# Helicobacter pylori rpoA (DNA-directed RNA polymerase subunit alpha)

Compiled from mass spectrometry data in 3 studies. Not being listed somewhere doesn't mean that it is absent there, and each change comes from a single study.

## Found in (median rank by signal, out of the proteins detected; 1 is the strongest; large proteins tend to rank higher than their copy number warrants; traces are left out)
• cultured cells; #120 of 1100 (3 studies, 100 to 190)

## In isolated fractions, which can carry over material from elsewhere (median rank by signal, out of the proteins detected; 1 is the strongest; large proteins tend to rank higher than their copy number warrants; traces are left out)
• cultured cells, shaving supernatant; #100 of 800 (1 study)

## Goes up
• trypsin shaving vs no trypsin, 10 min, unfixed cells [shaving supernatant of live Helicobacter pylori strain J99 cells]: 2.1x (n=4)
• trypsin shaving vs no trypsin, 20 min, unfixed cells [shaving supernatant of live Helicobacter pylori strain J99 cells]: 2.2x (n=4)
• trypsin shaving vs no trypsin, 30 min, unfixed cells [shaving supernatant of live Helicobacter pylori strain J99 cells]: 2.1x (n=4)